## GRIA3 Glutamate receptor 3, Homo sapiens

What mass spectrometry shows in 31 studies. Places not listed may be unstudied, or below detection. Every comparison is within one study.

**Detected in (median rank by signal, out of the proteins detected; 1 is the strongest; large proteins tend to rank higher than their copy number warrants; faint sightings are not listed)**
prefrontal cortex | #790 of 5000 (2 studies, 590 to 1000)
entorhinal cortex | #810 of 4800 (1 study)
temporal cortex | #870 of 4800 (2 studies, 820 to 920)
CA1 region of hippocampus | #920 of 5300 (1 study)
perirhinal cortex | #960 of 4900 (1 study)
cerebral cortex | #1200 of 5500 (5 studies, 910 to 1600)
hippocampus | #1400 of 4200 (3 studies, 910 to 1700)
temporal lobe | #1300 of 3800 (1 study)
frontal cortex | #1400 of 3500 (2 studies, 1300 to 1400)
occipital cortex | #1500 of 3800 (1 study)
hippocampal graft (Homo sapiens with Mus musculus) | #2100 of 7600 (1 study)
iPSC-derived neural stem cells | #960 of 1500 (1 study)
parietal cortex | #1500 of 3700 (1 study)
brain | #1800 of 4900 (4 studies, 1200 to 2200)
Purkinje cells | #1900 of 3400 (1 study)
cortical organoids | #2500 of 6100 (1 study)
dentate gyrus | #2300 of 4900 (1 study)
cerebellum | #2000 of 3700 (4 studies, 1100 to 2600)
premotor cortex | #2200 of 3700 (1 study)
motor cortex | #2000 of 3000 (1 study)
cerebral organoids | #3400 of 7800 (1 study)

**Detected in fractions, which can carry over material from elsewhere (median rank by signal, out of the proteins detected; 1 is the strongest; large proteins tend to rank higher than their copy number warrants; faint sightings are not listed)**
angular gyrus, Sarkosyl-soluble fraction | #410 of 4000 (1 study)
angular gyrus, sarkosyl-insoluble fraction | #600 of 7500 (1 study)
cerebral cortex, synaptoneurosomes | #720 of 5400 (1 study)

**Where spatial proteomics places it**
plasma membrane | iNeurons

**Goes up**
10-week cortical organoids differentiated from human induced pluripotent stem cells vs human induced pluripotent stem cells (UCLiOO017-A-1 line); cortical organoids (IDMA medium) vs undifferentiated iPSCs: quantified only in IDMA organoid (n=3)
10-week cortical organoids differentiated from human induced pluripotent stem cells vs human induced pluripotent stem cells (UCLiOO017-A-1 line); cortical organoids (BrainPhys medium) vs undifferentiated iPSCs: quantified only in BrainPhys organoid (n=3)
H9 human embryonic stem cells differentiating into induced neurons by NGN2 induction; day 1 vs day 0 of neuronal differentiation: 1.9× (n=2)
H9 human embryonic stem cells differentiating into induced neurons by NGN2 induction; day 2 vs day 0 of neuronal differentiation: 2.5× (n=2)
H9 human embryonic stem cells differentiating into induced neurons by NGN2 induction; day 4 vs day 0 of neuronal differentiation: 2.7× (n=2)
H9 human embryonic stem cells differentiating into induced neurons by NGN2 induction; day 6 vs day 0 of neuronal differentiation: 6.3× (n=2); this study has 3 more such comparisons
human KOLF2.1J iPSCs differentiated into neurons in culture; day 14 of neuronal differentiation vs undifferentiated iPSCs: quantified only in day 14 (n=5)
hSYN1::dTomato-positive cells FACS-sorted from telencephalic organoids grown from human H9 dual reporter stem cells; day 120 vs day 40 in hSYN1::dTomato+ neurons: 1.7× (n=3)
intact dorsal forebrain-enriched telencephalic organoids grown from human H9 embryonic stem cells; day 60 vs day 40: 1.8× (n=3)

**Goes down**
day-12 induced neurons derived from human H9 embryonic stem cells; FAM134A/B/C, TEX264 and CCPG1 quintuple knockout vs wild type: 1.5× (n=3)
prefrontal cortex grey matter (Brodmann area 9) of adult men; Parkinson's disease vs aged controls without neurological disease: 2.5× (n=14)
laser-microdissected grey matter of temporal cortex from human post-mortem brain; semantic dementia vs non-demented controls: 1.9× (n=22)

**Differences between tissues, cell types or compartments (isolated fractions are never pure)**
extracellular vesicles isolated by density gradient from postmortem brain tissue of individuals with Alzheimer's disease; density fraction 7 (mitochondria-enriched EVs) vs fraction 4 (endo-lysosomal-enriched EVs): 1.9× higher (n=8)
cortical brain tissue of healthy adult humans; isolated cerebral vessels vs bulk cortical tissue: 3.8× lower (n=4)
laser-microdissected formalin-fixed post-mortem human brain tissue; white matter vs cortex in control brain: 4.3× lower (n=3)